**Peroxynitrite isomerase THAP4 (THAP4), Homo sapiens**

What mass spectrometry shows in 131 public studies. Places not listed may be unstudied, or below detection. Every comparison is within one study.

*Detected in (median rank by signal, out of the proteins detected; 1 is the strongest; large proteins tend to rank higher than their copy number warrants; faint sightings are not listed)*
- CA1 region of hippocampus [rank 240 of 5300 (1 study)]
- choroid plexus organoids [rank 890 of 6300 (1 study)]
- liver metastasis [rank 1200 of 7000 (1 study)]
- heart [rank 1600 of 4200 (1 study)]
- left atrium [rank 1800 of 5300 (1 study)]
- skeletal muscle [rank 1300 of 2700 (5 studies, 670 to 2500)]
- right atrium [rank 1900 of 5200 (2 studies, 1500 to 2200)]
- myocardium [rank 2000 of 6000 (1 study)]
- prefrontal cortex [rank 1100 of 1600 (1 study)]
- type 2 skeletal muscle fibers [rank 1200 of 1900 (1 study)]
- left ventricle [rank 2000 of 5000 (5 studies, 1500 to 2200)]
- skeletal muscle fibers [rank 1500 of 2400 (3 studies, 1300 to 1700)]
- type 1 skeletal muscle fibers [rank 1300 of 1900 (1 study)]
- motor cortex [rank 1700 of 3000 (1 study)]
- soleus muscle [rank 2100 of 4700 (2 studies)]
- muscle-tendon tissue [rank 1700 of 3000 (1 study)]
- cerebral cortex [rank 2500 of 5500 (1 study)]
- right ventricle myocardium [rank 1700 of 2600 (1 study)]
- liver [rank 2900 of 7000 (3 studies, 2500 to 5000)]
- vertebra [rank 2700 of 5700 (1 study)]
- hepatocytes [rank 2500 of 4800 (2 studies, 2100 to 3000)]
- SEM cells [rank 3300 of 8100 (1 study)]
- T-ALL cells [rank 3200 of 7500 (1 study)]
- interventricular septum [rank 2800 of 5400 (1 study)]
- K029A cells [rank 3200 of 6600 (1 study)]
- mammary xenograft tumor (Homo sapiens with Mus musculus) [rank 3500 of 8100 (1 study)]
- kidney cortex [rank 3200 of 6200 (1 study)]
- Jurkat cells [rank 3600 of 7600 (2 studies, 2500 to 4600)]
- DU145 cells [rank 3200 of 6000 (1 study)]
- VCaP cells [rank 3300 of 6300 (2 studies, 2800 to 3800)]
- RKO cells [rank 3900 of 7400 (1 study)]
- iPSC-derived neurons [rank 3900 of 7600 (2 studies, 2400 to 5400)]
- iPSC-derived cardiomyocytes [rank 3200 of 4900 (4 studies, 990 to 6900)]
- HEK293 cells [rank 4200 of 7900 (6 studies, 3000 to 6900)]
- cancer cell lines [rank 4100 of 7300 (1 study)]
- HCT116 cells [rank 4200 of 7400 (4 studies, 4100 to 5200)]
- skull [rank 3600 of 5100 (1 study)]
- colon cancer cells [rank 3900 of 6100 (1 study)]
- induced pluripotent stem cells [rank 4500 of 7800 (4 studies, 3900 to 4800)]
- HAP1 cells [rank 4600 of 7800 (2 studies, 4500 to 4700)]
- HaCaT cells [rank 4800 of 8400 (1 study)]
- MV4-11 cells [rank 4800 of 8400 (2 studies, 3300 to 6400)]
- HT-29 cells [rank 4600 of 7500 (1 study)]
- SK-N-BE(2) cells [rank 4600 of 7600 (1 study)]
- metastatic pancreatic ductal adenocarcinoma tumor [rank 4500 of 7000 (1 study)]
- MD55A3 cells [rank 4800 of 7700 (1 study)]
- RC-K8 cells [rank 4900 of 7800 (1 study)]
- TT cells [rank 5000 of 8100 (1 study)]
- 22Rv1 cells [rank 4800 of 7300 (1 study)]
- cultured breast cell line [rank 4700 of 6900 (1 study)]
- 1321N1 cells [rank 6000 of 11000 (1 study)]
- IMR-90 cells [rank 5200 of 8100 (1 study)]
- SUM159PT cells [rank 5000 of 7200 (1 study)]
- Huh7 cells (Homo sapiens with Severe acute respiratory syndrome coronavirus 2) [rank 5200 of 7600 (1 study)]
- articular chondrocytes [rank 5100 of 7200 (1 study)]
- MIA PaCa-2 cells [rank 5600 of 8600 (1 study)]
- Huh7 cells [rank 5800 of 9200 (2 studies, 5300 to 6300)]
- HEK293T cells [rank 5300 of 7600 (5 studies, 3100 to 7000)]
- 293T cells [rank 5300 of 7600 (1 study)]
- 293T cells (Homo sapiens with Severe acute respiratory syndrome coronavirus 2) [rank 5300 of 7600 (1 study)]
- embryoid bodies [rank 6100 of 9500 (1 study)]
- Flp-In T-REx 293 cells [rank 5800 of 8300 (1 study)]
- D283 Med cells [rank 6200 of 9600 (1 study)]
- LS180 cells [rank 6700 of 11000 (1 study)]
- SK-MEL-28 cells [rank 6700 of 11000 (1 study)]
- Merkel cell carcinoma xenograft tumor (Homo sapiens with Mus musculus) [rank 6800 of 11000 (1 study)]
- prostate cancer cells [rank 6600 of 9600 (1 study)]
- MDA-MB-468 cells [rank 7200 of 11000 (1 study)]

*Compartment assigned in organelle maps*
- nucleus [NCI-H1568 cells, NCI-H1975 cells, NCI-H2009 cells, NCI-H727 cells, Flp-In 293 cells]

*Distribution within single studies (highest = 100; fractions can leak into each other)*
- haematopoietic and lymphoid cancer cell lines 100, autonomic ganglia cancer cell lines 94, bone cancer cell lines 89, prostate cancer cell lines 75, down to thyroid cancer cells 26
- HCC1569 cells 100, LCC2 cells 86, SK-BR-3 cells 83, MCF7 cells 83, down to HCC1937 cells 45
- MDA-MB-453 cells 100, HCC2157 cells 81, HCC1599 cells 74, MDA-MB-468 cells 69, down to HCC1937 cells 46

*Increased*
- human pluripotent stem cell-derived cardiac organoids (DM-matured) with corrected DSP gene | INCB054329 vs vehicle in DSP-corrected organoids | 1.6× (n=4)
- human HEK293 wild-type cells | hypoxia (1% O2, 1 week) vs normoxia (21% O2) | 2.3× (n=3)
- human HFFF-TERT fibroblasts | MG132 (from 2 h after infection) vs no MG132, in vaccinia virus infection at 12 h | 2.5× (n=3)
- human iPSC-derived cardiomyocytes | day 60 vs day 5 of maturation, wild type | 50× (n=3)
- human iPSC-derived cardiomyocytes | day 60 vs day 5 of maturation, cTnC D65A mutant | 23× (n=3)
- human iPSC-derived endothelial cells vs human induced pluripotent stem cells | iPSC-derived endothelial cells (day 21) vs undifferentiated iPSCs | 8.6× (n=3)
- human K029A melanoma cells | pitavastatin plus GGPP vs pitavastatin alone, in BRAF-inhibitor resistant cells | 1.4× (n=3)
- human NCI-H510 small cell lung cancer cells with doxycycline-inducible ONECUT2 | ONECUT2 induction with doxycycline vs uninduced | 2.2× (n=4)
- human PaTu-8902 pancreatic cancer cells | 500 nM brequinar (7 days) vs DMSO | 1.8× (n=3)
- human PaTu-8902 pancreatic cancer cells | 5 uM brequinar (7 days) vs DMSO | 1.9× (n=3)
- human SK-N-BE2 neuroblastoma cells | VZV infection (22 h) vs uninfected | quantified only in VZV 22 h (n=4)

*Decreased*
- human A375 melanoma cells | vemurafenib (24 h) vs untreated | 1.6× (n=3)
- human A431 epidermoid carcinoma cells | gefitinib (48 h) vs untreated, both with BCL6 siRNA | 1.3× (n=3)
- primary B cells isolated from human peripheral blood and cultured | EBV infection (4 days) vs uninfected | 1.8× (n=3)
- primary B cells isolated from human peripheral blood and cultured | EBV infection (7 days) vs uninfected | 1.7× (n=3)
- primary B cells isolated from human peripheral blood and cultured | EBV infection (14 days) vs uninfected | 1.5× (n=3)
- primary B cells isolated from human peripheral blood and cultured | EBV infection (28 days) vs uninfected | 1.5× (n=3)
- surgically resected breast tissue from patients with triple-negative breast cancer | triple-negative breast tumor vs matched adjacent non-tumor tissue | 2.2× (n=9)
- 10-week cortical organoids differentiated from human induced pluripotent stem cells vs human induced pluripotent stem cells (UCLiOO017-A-1 line) | cortical organoids (IDMA medium) vs undifferentiated iPSCs | quantified only in iPSC (n=3)
- cultured human cells | covalent PIN1 inhibitor CL41 vs DMSO | 1.4× (n=2)
- human Hap1 cells | chloroquine vs untreated, both DDI2 knockout | 1.8× (n=2)
- human HEK293 cells | ATP5F1B knockout vs wild type | 1.6× (n=3)
- human HEK293T cells | chronic heat stress 39 °C for 1 day vs 37 °C, Hsp90α knockout | 6.1× (n=3)
- human HEK293T cells | chronic heat stress 39 °C for 4 days vs 37 °C, Hsp90α knockout | 1.8× (n=3)
- human HEK293T cells | chronic heat stress 39 °C for 1 day vs 37 °C, Hsp90β knockout | 3.6× (n=3)
- human HEK293T cells | chronic heat stress 39 °C for 4 days vs 37 °C, Hsp90β knockout | 3.4× (n=3)
- human HL-60 acute myeloid leukemia cells | venetoclax-azacitidine resistant subline vs parental | 2× (n=4)
- human HMC3 microglial cells | narciclasine (24 h) vs DMSO | 2× (n=3)
- human HT29 colorectal cancer cells | PHD2 and GSTP1 double knockout vs control | 1.9× (n=3)
- NP-40-insoluble fraction of human IMR90 lung fibroblasts | replicative senescent vs proliferative | 1.6× (n=4)
- NP-40-insoluble fraction of human IMR90 lung fibroblasts | replicative senescent vs proliferative, both ATP-supplemented | 1.8× (n=4)
- proliferative early-passage human IMR90 lung fibroblasts | serum starvation (0.01% FBS, 1 day) vs complete medium | 1.6× (n=3)
- induced hepatocytes differentiated from human iPSCs in culture vs human induced pluripotent stem cells | induced hepatocytes vs iPSCs, both control | quantified only in iPSC control (n=5)
- human hiPSC-derived Ngn2-induced neurons vs human hiPSCs | Ngn2-induced neurons (18 days) vs hiPSCs | 3.3× (n=2)
- H9 human embryonic stem cells differentiating into induced neurons by NGN2 induction | day 1 vs day 0 of neuronal differentiation | 1.6× (n=2)
- H9 human embryonic stem cells differentiating into induced neurons by NGN2 induction | day 2 vs day 0 of neuronal differentiation | 2.1× (n=2)
- H9 human embryonic stem cells differentiating into induced neurons by NGN2 induction | day 4 vs day 0 of neuronal differentiation | 2× (n=2)
- H9 human embryonic stem cells differentiating into induced neurons by NGN2 induction | day 6 vs day 0 of neuronal differentiation | 2.2× (n=2); this study has 3 more such comparisons
- human induced pluripotent stem cells differentiated into keratinocytes in culture | day 17 of differentiation vs day 0 | 3× (n=5)
- human KOLF2.1J iPSCs differentiated into neurons in culture | day 3 of neuronal differentiation vs undifferentiated iPSCs | 2.2× (n=5)
- human KOLF2.1J iPSCs differentiated into neurons in culture | day 7 of neuronal differentiation vs undifferentiated iPSCs | 6.4× (n=5)
- human KOLF2.1J iPSCs differentiated into neurons in culture | day 10 of neuronal differentiation vs undifferentiated iPSCs | 5× (n=5)
- human KOLF2.1J iPSCs differentiated into neurons in culture | day 14 of neuronal differentiation vs undifferentiated iPSCs | 5.5× (n=5); this study has 2 more such comparisons
- human Ff-I01 iPSCs differentiated into hepatocyte-like cells in 2D culture | day 17 of differentiation vs day 0 iPSCs | 5× (n=2)
- human Ff-I01 iPSCs differentiated into hepatocyte-like cells in 2D culture | day 21 of differentiation vs day 0 iPSCs | 5× (n=3)
- human K029A melanoma cells | pitavastatin (24 h) vs DMSO, in BRAF-inhibitor resistant cells | 1.4× (n=3)
- human K029A melanoma cells | chronic BRAF-inhibitor resistant vs parental, both DMSO-treated | 1.5× (n=3)
- chronically BRAF-inhibitor adapted human K029A melanoma cells | pitavastatin (24 h) vs DMSO, in LacZ-expressing cells | 1.6× (n=3)
- human LNCaP cells | compound T (48 h) vs DMSO | 1.8× (n=3)
- human MCF7 breast cancer cells | STARD7 shRNA knockdown vs control shRNA | 2.1× (n=3)
- human MM.1S multiple myeloma cells | pomalidomide (24 h) vs DMSO | 1.6× (n=2)
- human MM.1S multiple myeloma cells | palbociclib (24 h) vs DMSO | 1.4× (n=2)
- human MM.1S multiple myeloma cells | YKL-06-102 (24 h) vs DMSO | 1.5× (n=2)
- human OCI-Ly8 diffuse large B cell lymphoma cells | DOT1L inhibitor plus EZH2 inhibitor vs DMSO | 1.6× (n=4)
- human OV81.2 ovarian cancer cells | wheldone (1 µM, 24 h) vs DMSO | 2.4× (n=3)
- human pancreatic ductal adenocarcinoma cells | sotorasib plus JWJ-01-306 vs sotorasib alone (3 days) | 1.8× (n=3)
- human PC3 cells | compound T (48 h) vs DMSO | 3.1× (n=3)
- human SH-SY5Y neuroblastoma cells | differentiation for 10 days vs undifferentiated, wild type | 2× (n=3)
- human SW1222 colorectal cancer cells | hypoxia vs normoxia, both at pH 7.4 | 1.9× (n=3)
- human SW1222 colorectal cancer cells | hypoxia vs normoxia, both at pH 6.4 | 2.9× (n=3)
- human SW1222 colorectal cancer cells | acidic pH 6.4 vs pH 7.4, both in hypoxia | 2.1× (n=3)
- human U251 glioblastoma cells under continuous temozolomide treatment | temozolomide for 3 days vs untreated | 1.9× (n=5)

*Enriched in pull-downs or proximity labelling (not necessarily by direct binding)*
- human 293T cells | organic solvent extraction followed by Ti4+-IMAC capture vs total cell lysate | quantified only in Ti4+-IMAC capture (n=3)
- human NCI-H69 small cell lung cancer cells | EZH2 ProtA-TurboID vs IgG control, after DMSO | 2.3× (n=3)
- streptavidin pull-downs of biotinylated proteins from human RKO cells expressing TurboID-TRIM52 vs streptavidin pull-downs of biotinylated proteins from human RKO cells expressing TurboID-EGFP | TurboID-TRIM52 pull-down vs TurboID-EGFP pull-down, both with epoxomicin | 2.6× (n=3)

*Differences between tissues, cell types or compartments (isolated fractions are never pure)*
- Homo sapiens CD4+ T cells | nucleus vs cytosol, resting cells | 2× lower (n=3)
- Homo sapiens CD4+ T cells | membrane/organelle fraction vs cytosol, resting cells | 2.9× lower (n=3)
- Homo sapiens | skull vs pelvis | 1.7× higher (n=15)

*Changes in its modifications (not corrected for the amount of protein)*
- S128 phosphorylation (Q8WY91): human pancreatic ductal adenocarcinoma cells | copanlisib (24 h) vs vehicle control (24 h) | 1.8× lower (n=3)
- S128 phosphorylation (Q8WY91): human pancreatic ductal adenocarcinoma cells | copanlisib plus subasumstat (24 h) vs vehicle control (24 h) | 1.5× lower (n=3)
- S239 phosphorylation (Q8WY91): human RPE-1 retinal pigment epithelial cells | DYRK1A(WT)-SFB overexpression vs parental | 2.1× lower (n=4)
- S283 phosphorylation (Q8WY91): human OVCAR5 ovarian cancer cells | cisplatin for 24 h vs untreated, V5 control cells | 1.7× lower (n=4)
- S283 phosphorylation (Q8WY91): human OVCAR5 ovarian cancer cells | cisplatin for 24 h vs untreated, V5-CT45 cells | 2.2× lower (n=4)
- S299 phosphorylation (Q8WY91): human OVCAR5 ovarian cancer cells | cisplatin for 24 h vs untreated, V5 control cells | 2.6× lower (n=4)
- S299 phosphorylation (Q8WY91): human OVCAR5 ovarian cancer cells | cisplatin for 24 h vs untreated, V5-CT45 cells | 2.5× lower (n=4)
- S547 phosphorylation (Q8WY91): human BL-2 Burkitt lymphoma cells | 30 min anti-IgM stimulation vs unstimulated, both with DMSO solvent | 4× higher (n=2)
- T154 phosphorylation (Q8WY91): human Jurkat T cells | activation for 15 min vs unstimulated | 2.9× lower (n=3)
- T154 phosphorylation (Q8WY91): human Jurkat T cells | activation for 6 h vs unstimulated | 2.9× lower (n=3)
- T154 phosphorylation (Q8WY91): human Jurkat T cells | activation for 18 h vs unstimulated | 3.1× lower (n=3)